**Proteome of low density neutrophils from the peripheral blood of people with glioblastoma (1 to 360 of 5049)**

Neutrophils were isolated immunomagnetically from the blood of patients with glioblastoma. Cells that settled at the lighter interface of a discontinuous Percoll gradient were collected. Such low density neutrophils expand in cancer and other inflammatory states. They are a mixture of immature cells and activated mature cells.

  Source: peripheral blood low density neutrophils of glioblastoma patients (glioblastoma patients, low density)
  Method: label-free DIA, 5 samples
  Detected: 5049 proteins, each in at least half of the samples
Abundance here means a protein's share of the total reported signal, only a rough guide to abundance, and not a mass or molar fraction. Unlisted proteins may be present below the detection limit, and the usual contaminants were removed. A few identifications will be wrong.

gene_name	description	abundance (ppm)	seen_in
S100A9	Protein S100-A9	49000	5/5
LTF	Lactotransferrin	43000	5/5
ACTB	Actin, cytoplasmic 1	43000	5/5
DEFA1	Neutrophil defensin 1	38000	5/5
S100A8	Protein S100-A8	31000	5/5
MPO	Myeloperoxidase	30000	5/5
H4C1	Histone H4	29000	5/5
H2BC18	Histone H2B type 2-F	24000	5/5
CTSG	Cathepsin G	22000	5/5
H2AC11/H2AC12/H2AC14	Histone H2A type 1	18000	5/5
ELANE	Neutrophil elastase	18000	5/5
MYH9	Myosin-9	13000	5/5
MMP9	Matrix metalloproteinase-9	11000	5/5
H1-4	Histone H1.4	11000	5/5
PRTN3	Myeloblastin	10000	5/5
H3C1	Histone H3.1	9000	5/5
LCP1	Plastin-2	8200	5/5
SERPINB1	Leukocyte elastase inhibitor	8100	5/5
PKM	Pyruvate kinase PKM	8100	5/5
AZU1	Azurocidin	7700	5/5
VIM	Vimentin	7500	5/5
TKT	Transketolase	7500	5/5
ANXA1	Annexin A1	7100	5/5
LCN2	Neutrophil gelatinase-associated lipocalin	6300	5/5
PGD	6-phosphogluconate dehydrogenase, decarboxylating	6000	5/5
FLNA	Filamin-A	5900	5/5
ANXA3	Annexin A3	5500	5/5
GAPDH	Glyceraldehyde-3-phosphate dehydrogenase	5400	5/5
PGK1	Phosphoglycerate kinase 1	5300	5/5
GSN	Gelsolin	5300	5/5
MNDA	Myeloid cell nuclear differentiation antigen	5200	5/5
ACTN1	Alpha-actinin-1	5100	5/5
H1-5	Histone H1.5	5000	5/5
GPI	Glucose-6-phosphate isomerase	4200	5/5
ITGB2	Integrin beta-2	4000	5/5
PPIA	Peptidyl-prolyl cis-trans isomerase A	3900	5/5
ITGAM	Integrin alpha-M	3700	5/5
CORO1A	Coronin-1A	3700	5/5
HSPA1A/HSPA1B	Heat shock 70 kDa protein 1A	3500	5/5
GCA	Grancalcin	3500	5/5
TALDO1	Transaldolase	3500	5/5
G6PD	Glucose-6-phosphate 1-dehydrogenase	3400	5/5
ARHGDIB	Rho GDP-dissociation inhibitor 2	3300	5/5
ENO1	Alpha-enolase	3100	5/5
LDHA	L-lactate dehydrogenase A chain	3100	5/5
ANXA6	Annexin A6	3000	5/5
CAP1	Adenylyl cyclase-associated protein 1	3000	5/5
ALDOA	Fructose-bisphosphate aldolase A	3000	5/5
CAT	Catalase	3000	5/5
RNASE3	Eosinophil cationic protein	3000	5/5
PFN1	Profilin-1	2900	5/5
LYZ	Lysozyme C	2900	5/5
MSN	Moesin	2900	5/5
CFL1	Cofilin-1	2700	5/5
IQGAP1	Ras GTPase-activating-like protein IQGAP1	2700	5/5
TLN1	Talin-1	2600	5/5
BTK	Tyrosine-protein kinase BTK	2500	5/5
GSTP1	Glutathione S-transferase P	2500	5/5
VCL	Vinculin	2400	5/5
YWHAB	14-3-3 protein beta/alpha	2400	5/5
ACTBL2	Beta-actin-like protein 2	2300	5/5
LTA4H	Leukotriene A-4 hydrolase	2300	5/5
RDX	Radixin	2200	5/5
OLFM4	Olfactomedin-4	2200	5/5
BPI	Bactericidal permeability-increasing protein	2200	5/5
STOM	Stomatin	2100	5/5
PGAM1	Phosphoglycerate mutase 1	2100	5/5
HSPA8	Heat shock cognate 71 kDa protein	2100	5/5
TUBB4B	Tubulin beta-4B chain	2000	5/5
P4HB	Protein disulfide-isomerase	2000	5/5
PYGL	Glycogen phosphorylase, liver form	1900	5/5
ACTR3	Actin-related protein 3	1800	5/5
ARPC2	Actin-related protein 2/3 complex subunit 2	1800	5/5
PADI4	Protein-arginine deiminase type-4	1800	5/5
TUBA1B	Tubulin alpha-1B chain	1800	5/5
GNAI2	Guanine nucleotide-binding protein G(i) subunit alpha-2	1800	5/5
PTPRC	Receptor-type tyrosine-protein phosphatase C	1700	5/5
SPTAN1	Spectrin alpha chain, non-erythrocytic 1	1700	5/5
MMP8	Neutrophil collagenase	1600	5/5
HK3	Hexokinase-3	1600	5/5
CAPZB	F-actin-capping protein subunit beta	1500	5/5
TPM4	Tropomyosin alpha-4 chain	1500	5/5
HP	Haptoglobin	1500	5/5
RPS27A	Ubiquitin-ribosomal protein eS31 fusion protein	1500	5/5
DYSF	Dysferlin	1500	5/5
ARG1	Arginase-1	1400	5/5
HUWE1	E3 ubiquitin-protein ligase HUWE1	1400	5/5
MYL12B/MYL12A	Myosin regulatory light chain 12B	1400	5/5
WDR1	WD repeat-containing protein 1	1400	5/5
MYO1F	Unconventional myosin-If	1300	5/5
ALB	Albumin	1300	5/5
RHOA	Transforming protein RhoA	1300	5/5
H3-7	Histone H3-7	1300	5/5
FERMT3	Fermitin family homolog 3	1300	5/5
NAMPT	Nicotinamide phosphoribosyltransferase	1300	5/5
ANXA11	Annexin A11	1300	5/5
GDI2	Rab GDP dissociation inhibitor beta	1300	5/5
ARPC4	Actin-related protein 2/3 complex subunit 4	1200	5/5
CHIT1	Chitotriosidase-1	1200	5/5
CANX	Calnexin	1200	5/5
SPTBN1	Spectrin beta chain, non-erythrocytic 1	1200	5/5
RAC1	Ras-related C3 botulinum toxin substrate 1	1200	5/5
HNRNPA2B1	Heterogeneous nuclear ribonucleoproteins A2/B1	1200	5/5
HSP90AB1	Heat shock protein HSP 90-beta	1200	5/5
LMNB1	Lamin-B1	1200	5/5
ACTR2	Actin-related protein 2	1200	5/5
CLTC	Clathrin heavy chain 1	1200	5/5
APMAP	Adipocyte plasma membrane-associated protein	1200	5/5
NCF2	Neutrophil cytosol factor 2	1200	5/5
TPI1	Triosephosphate isomerase	1200	5/5
PDIA3	Protein disulfide-isomerase A3	1200	5/5
PLEC	Plectin	1200	5/5
ACTN4	Alpha-actinin-4	1100	5/5
MACROH2A1	Core histone macro-H2A.1	1100	5/5
RAB7A	Ras-related protein Rab-7a	1100	5/5
DYNC1H1	Cytoplasmic dynein 1 heavy chain 1	1100	5/5
YWHAZ	14-3-3 protein zeta/delta	1100	5/5
CAMP	Cathelicidin antimicrobial peptide	1100	5/5
HMGB2	High mobility group protein B2	1100	5/5
HSPA5	Endoplasmic reticulum chaperone BiP	1000	5/5
PPIE	Peptidyl-prolyl cis-trans isomerase E	1000	5/5
CAPN1	Calpain-1 catalytic subunit	1000	5/5
HMGN2	Non-histone chromosomal protein HMG-17	1000	5/5
H2BC11	Histone H2B type 1-J	1000	5/5
ANXA4	Annexin A4	1000	5/5
EEF1A1	Elongation factor 1-alpha 1	1000	5/5
ARPC1B	Actin-related protein 2/3 complex subunit 1B	980	5/5
CYRIB	CYFIP-related Rac1 interactor B	980	5/5
PGLYRP1	Peptidoglycan recognition protein 1	940	5/5
CLIC1	Chloride intracellular channel protein 1	940	5/5
NCF4	Neutrophil cytosol factor 4	940	5/5
CYBB	NADPH oxidase 2	940	5/5
UBA1	Ubiquitin-like modifier-activating enzyme 1	930	5/5
PRKDC	DNA-dependent protein kinase catalytic subunit	930	5/5
NCF1	Neutrophil cytosol factor 1	910	5/5
ARF3/ARF1	ADP-ribosylation factor 3	900	5/5
PRDX6	Peroxiredoxin-6	900	5/5
ARPC5	Actin-related protein 2/3 complex subunit 5	900	5/5
PGM1	Phosphoglucomutase-1	890	5/5
EEF2	Elongation factor 2	890	5/5
PTPN6	Tyrosine-protein phosphatase non-receptor type 6	880	5/5
PRDX5	Peroxiredoxin-5, mitochondrial	880	5/5
CALR	Calreticulin	870	5/5
MYL6	Myosin light polypeptide 6	860	5/5
MGAM	Maltase-glucoamylase	860	5/5
CPNE3	Copine-3	860	5/5
ATP5F1B	ATP synthase F(1) complex subunit beta, mitochondrial	850	5/5
SYNE1	Nesprin-1	840	5/5
VCP	Transitional endoplasmic reticulum ATPase	830	5/5
NGLY1	Peptide-N(4)-(N-acetyl-beta-glucosaminyl)asparagine amidase	810	5/5
CUL5	Cullin-5	800	5/5
TUBB	Tubulin beta chain	800	5/5
BASP1	Brain acid soluble protein 1	800	5/5
PADI2	Protein-arginine deiminase type-2	800	5/5
UGP2	UTP--glucose-1-phosphate uridylyltransferase	790	5/5
CAPG	Macrophage-capping protein	790	5/5
MVP	Major vault protein	790	5/5
ALOX5AP	Arachidonate 5-lipoxygenase-activating protein	780	5/5
VAT1	Synaptic vesicle membrane protein VAT-1 homolog	780	5/5
RNASE2	Non-secretory ribonuclease	770	5/5
GSTO1	Glutathione S-transferase omega-1	750	5/5
ARHGDIA	Rho GDP-dissociation inhibitor 1	740	5/5
RAP1B	Ras-related protein Rap-1b	740	5/5
MDH1	Malate dehydrogenase, cytoplasmic	730	5/5
TPM3	Tropomyosin alpha-3 chain	730	5/5
PPP3CA	Protein phosphatase 3 catalytic subunit alpha	720	5/5
HNRNPU	Heterogeneous nuclear ribonucleoprotein U	710	5/5
HSP90B1	Endoplasmin	710	5/5
LDHB	L-lactate dehydrogenase B chain	690	5/5
CDC42	Cell division control protein 42 homolog	680	5/5
RAB11B	Ras-related protein Rab-11B	680	5/5
CEACAM8	Cell adhesion molecule CEACAM8	670	5/5
CHI3L1	Chitinase-3-like protein 1	670	5/5
HMGB1	High mobility group protein B1	670	5/5
HP1BP3	Heterochromatin protein 1-binding protein 3	670	5/5
HSP90AA1	Heat shock protein HSP 90-alpha	660	5/5
NME2	Nucleoside diphosphate kinase B	660	5/5
PNP	Purine nucleoside phosphorylase	660	5/5
ATP5F1A	ATP synthase F(1) complex subunit alpha, mitochondrial	650	5/5
ACLY	ATP-citrate synthase	640	5/5
CAPZA1	F-actin-capping protein subunit alpha-1	640	5/5
S100A4	Protein S100-A4	640	5/5
ANXA5	Annexin A5	640	5/5
ITGAX	Integrin alpha-X	630	5/5
CD63	CD63 antigen	630	5/5
CDA	Cytidine deaminase	620	5/5
EFHD2	EF-hand domain-containing protein D2	620	5/5
ALOX5	Polyunsaturated fatty acid 5-lipoxygenase	610	5/5
ADSS2	Adenylosuccinate synthetase isozyme 2	610	5/5
EHD1	EH domain-containing protein 1	610	5/5
ENO3	Beta-enolase	600	5/5
IQGAP2	Ras GTPase-activating-like protein IQGAP2	600	5/5
CAPZA2	F-actin-capping protein subunit alpha-2	600	5/5
CLC	Galectin-10	600	5/5
GANAB	Neutral alpha-glucosidase AB	590	5/5
CEACAM6	Cell adhesion molecule CEACAM6	580	5/5
CCT8	T-complex protein 1 subunit theta	580	5/5
PPIB	Peptidyl-prolyl cis-trans isomerase B	580	5/5
RAC2	Ras-related C3 botulinum toxin substrate 2	570	5/5
LBR	Delta(14)-sterol reductase LBR	560	5/5
TXN	Thioredoxin	560	5/5
HNRNPD	Heterogeneous nuclear ribonucleoprotein D0	560	5/5
DOCK2	Dedicator of cytokinesis protein 2	550	5/5
PLBD1	Phospholipase B-like 1	550	5/5
ARPC3	Actin-related protein 2/3 complex subunit 3	550	5/5
DNAJC13	DnaJ homolog subfamily C member 13	540	5/5
DDX39A	ATP-dependent RNA helicase DDX39A	530	5/5
RAB44	Ras-related protein Rab-44	530	5/5
SERPINA1	Alpha-1-antitrypsin	530	5/5
EHD3	EH domain-containing protein 3	530	5/5
DNM2	Dynamin-2	530	5/5
OPA1	Dynamin-like GTPase OPA1, mitochondrial	520	5/5
S100A12	Protein S100-A12	520	5/5
ACTR1B	Beta-centractin	510	5/5
HNRNPK	Heterogeneous nuclear ribonucleoprotein K	510	5/5
ACSL1	Long-chain-fatty-acid--CoA ligase 1	510	5/5
INTS1	Integrator complex subunit 1	510	5/5
GSR	Glutathione reductase, mitochondrial	500	5/5
SQOR	Sulfide:quinone oxidoreductase, mitochondrial	500	5/5
DBNL	Drebrin-like protein	500	5/5
APEX1	DNA repair nuclease/redox regulator APEX1	500	5/5
NPEPPS	Puromycin-sensitive aminopeptidase	500	5/5
PYGB	Glycogen phosphorylase, brain form	500	5/5
CYBA	Cytochrome b-245 light chain	500	5/5
CD177	CD177 antigen	490	4/5
RAB27A	Ras-related protein Rab-27A	490	5/5
ICAM3	Intercellular adhesion molecule 3	490	5/5
PRKCD	Protein kinase C delta type	490	5/5
H2AZ1/H2AZ2	Histone H2A.Z	490	5/5
HMGB3	High mobility group protein B3	490	5/5
HNRNPM	Heterogeneous nuclear ribonucleoprotein M	480	5/5
GNB2	Guanine nucleotide-binding protein G(I)/G(S)/G(T) subunit beta-2	480	5/5
MDH2	Malate dehydrogenase, mitochondrial	480	5/5
XRCC6	X-ray repair cross-complementing protein 6	480	5/5
IFI16	Gamma-interferon-inducible protein 16	470	5/5
COTL1	Coactosin-like protein	470	5/5
GMFG	Glia maturation factor gamma	470	5/5
FLOT1	Flotillin-1	460	5/5
COPA	Coatomer subunit alpha	450	5/5
PSME1	Proteasome activator complex subunit 1	440	5/5
YWHAE	14-3-3 protein epsilon	440	5/5
FCN1	Ficolin-1	440	5/5
FLOT2	Flotillin-2	430	5/5
ERP29	Endoplasmic reticulum resident protein 29	430	5/5
BST1	ADP-ribosyl cyclase/cyclic ADP-ribose hydrolase 2	430	5/5
RETN	Resistin	430	5/5
PDCD6IP	Programmed cell death 6-interacting protein	430	5/5
RAN	GTP-binding nuclear protein Ran	430	5/5
SFPQ	Splicing factor, proline- and glutamine-rich	430	5/5
EEF1G	Elongation factor 1-gamma	430	5/5
PTPRJ	Receptor-type tyrosine-protein phosphatase eta	430	5/5
LMNB2	Lamin-B2	430	5/5
MTHFD1	C-1-tetrahydrofolate synthase, cytoplasmic	430	5/5
HNRNPA1	Heterogeneous nuclear ribonucleoprotein A1	430	5/5
RHOG	Rho-related GTP-binding protein RhoG	420	5/5
PGM2	Phosphopentomutase	410	5/5
SH3BGRL	Adapter SH3BGRL	410	5/5
FGR	Tyrosine-protein kinase Fgr	410	5/5
HNRNPC	Heterogeneous nuclear ribonucleoproteins C1/C2	410	5/5
VASP	Vasodilator-stimulated phosphoprotein	400	5/5
PSMA6	Proteasome subunit alpha type-6	400	5/5
HDGF	Hepatoma-derived growth factor	400	5/5
PDIA4	Protein disulfide-isomerase A4	400	5/5
GYG1	Glycogenin-1	400	5/5
NAGK	N-acetyl-D-glucosamine kinase	400	5/5
LSP1	Lymphocyte-specific protein 1	390	5/5
RAB5B	Ras-related protein Rab-5B	390	5/5
PLCG2	1-phosphatidylinositol 4,5-bisphosphate phosphodiesterase gamma-2	390	5/5
ATP2A3	Sarcoplasmic/endoplasmic reticulum calcium ATPase 3	390	5/5
PRKCSH	Glucosidase 2 subunit beta	390	5/5
AHCY	Adenosylhomocysteinase	380	5/5
MYO1G	Unconventional myosin-Ig	380	5/5
CCT3	T-complex protein 1 subunit gamma	380	5/5
HK1	Hexokinase-1	380	5/5
GBE1	1,4-alpha-glucan-branching enzyme	380	5/5
SORL1	Sortilin-related receptor	380	5/5
NCL	Nucleolin	370	5/5
FMNL1	Formin-like protein 1	370	5/5
HSPA4	Heat shock 70 kDa protein 4	370	5/5
CR1	Complement receptor type 1	370	5/5
PSMB1	Proteasome subunit beta type-1	360	5/5
S100A6	Protein S100-A6	360	5/5
DEFA4	Defensin alpha 4	360	5/5
SERPINB10	Serpin B10	360	5/5
ATP6V1A	V-type proton ATPase catalytic subunit A	360	5/5
SERPINB6	Serpin B6	360	5/5
NSF	Vesicle-fusing ATPase	360	5/5
WBP2	WW domain-binding protein 2	350	5/5
AGL	Glycogen debranching enzyme	350	5/5
SYK	Tyrosine-protein kinase SYK	350	5/5
HNRNPUL2	Heterogeneous nuclear ribonucleoprotein U-like protein 2	350	5/5
ALDH2	Aldehyde dehydrogenase, mitochondrial	350	5/5
HNRNPL	Heterogeneous nuclear ribonucleoprotein L	340	5/5
CNN2	Calponin-2	340	5/5
VPS35	Vacuolar protein sorting-associated protein 35	340	5/5
CPNE1	Copine-1	340	5/5
CAND1	Cullin-associated NEDD8-dissociated protein 1	340	5/5
HSPD1	60 kDa heat shock protein, mitochondrial	340	5/5
HCK	Tyrosine-protein kinase HCK	340	5/5
ATP8A1	Phospholipid-transporting ATPase IA	340	5/5
RPN1	Dolichyl-diphosphooligosaccharide--protein glycosyltransferase subunit 1	340	5/5
APOBR	Apolipoprotein B receptor	330	5/5
PRAM1	PML-RARA-regulated adapter molecule 1	330	5/5
CCDC88B	Coiled-coil domain-containing protein 88B	330	5/5
AP1B1	AP-1 complex subunit beta-1	330	5/5
STIP1	Stress-induced-phosphoprotein 1	330	5/5
PSMA7	Proteasome subunit alpha type-7	330	5/5
PCBP1	Poly(rC)-binding protein 1	330	5/5
PTX3	Pentraxin-related protein PTX3	330	5/5
ANPEP	Aminopeptidase N	330	5/5
TCIRG1	V-type proton ATPase 116 kDa subunit a 3	330	5/5
SF3B3	Splicing factor 3B subunit 3	330	5/5
PSMA1	Proteasome subunit alpha type-1	330	5/5
OSTF1	Osteoclast-stimulating factor 1	320	5/5
STMN1	Stathmin	320	5/5
S100A11	Protein S100-A11	320	5/5
UGGT1	UDP-glucose:glycoprotein glucosyltransferase 1	320	5/5
EIF4A1	Eukaryotic initiation factor 4A-I	320	5/5
LPCAT2	Lysophosphatidylcholine acyltransferase 2	320	5/5
IDH2	Isocitrate dehydrogenase [NADP], mitochondrial	320	5/5
SYNE2	Nesprin-2	320	5/5
AMPD3	AMP deaminase 3	320	5/5
ACADVL	Very long-chain specific acyl-CoA dehydrogenase, mitochondrial	320	5/5
ARHGEF1	Rho guanine nucleotide exchange factor 1	320	5/5
H1-10	Histone H1.10	320	5/5
INPP5D	Phosphatidylinositol 3,4,5-trisphosphate 5-phosphatase 1	310	5/5
CALM1/CALM2/CALM3	Calmodulin-1	310	5/5
TOR1AIP1	Torsin-1A-interacting protein 1	310	5/5
SERPINB8	Serpin B8	310	5/5
UNC13D	Protein unc-13 homolog D	310	5/5
PDIA6	Protein disulfide-isomerase A6	310	5/5
ROCK1	Rho-associated protein kinase 1	310	5/5
SLC25A5	ADP/ATP translocase 2	310	5/5
QSOX1	Sulfhydryl oxidase 1	310	5/5
WIPF1	WAS/WASL-interacting protein family member 1	310	5/5
DHX9	ATP-dependent RNA helicase A	310	5/5
RTN3	Reticulon-3	310	5/5
ERO1A	ERO1-like protein alpha	310	5/5
HPRT1	Hypoxanthine-guanine phosphoribosyltransferase	300	5/5
XRCC5	X-ray repair cross-complementing protein 5	300	5/5
PFKL	ATP-dependent 6-phosphofructokinase, liver type	300	5/5
ATP6V1E1	V-type proton ATPase subunit E 1	300	5/5
IDH1	Isocitrate dehydrogenase [NADP] cytoplasmic	300	5/5
ANXA7	Annexin A7	300	5/5
HCLS1	Hematopoietic lineage cell-specific protein	300	5/5
AP2A1	AP-2 complex subunit alpha-1	300	5/5
NLRC4	NLR family CARD domain-containing protein 4	300	5/5
NHERF1	Na(+)/H(+) exchange regulatory cofactor NHE-RF1	300	5/5
FLII	Protein flightless-1 homolog	300	5/5
HADHB	Trifunctional enzyme subunit beta, mitochondrial	300	5/5
ANP32A	Acidic leucine-rich nuclear phosphoprotein 32 family member A	300	5/5
CTSS	Cathepsin S	300	5/5
EPRS1	Bifunctional glutamate/proline--tRNA ligase	300	5/5
GRN	Progranulin	300	5/5
RNPEP	Aminopeptidase B	300	5/5
CORO7	Coronin-7	290	5/5
ARHGAP9	Rho GTPase-activating protein 9	290	5/5
SMC3	Structural maintenance of chromosomes protein 3	290	5/5
STXBP2	Syntaxin-binding protein 2	290	5/5
IGF2R	Cation-independent mannose-6-phosphate receptor	290	5/5

The most abundant proteins are the same granule and cytoskeletal proteins seen in conventional blood neutrophils: S100A8/A9, lactotransferrin, defensin 1, myeloperoxidase, cathepsin G, elastase, actin and myosin-9. Histones H1, H2A, H2B, H3 and H4 rank highly.